Os04g0430700, Os04g0430700 protein in Oryza sativa

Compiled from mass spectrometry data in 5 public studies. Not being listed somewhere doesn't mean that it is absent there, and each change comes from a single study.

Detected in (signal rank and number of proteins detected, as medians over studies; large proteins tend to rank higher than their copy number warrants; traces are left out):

- leaf: no. 800 of 7500 (3 studies, 620 to 1800)
- shoot (Oryza sativa with Rhizoctonia solani): no. 980 of 4300 (1 study)
- shoot: no. 1100 of 4300 (1 study)
- seed: no. 1400 of 6000 (1 study)
- seedling: no. 1500 of 4200 (1 study)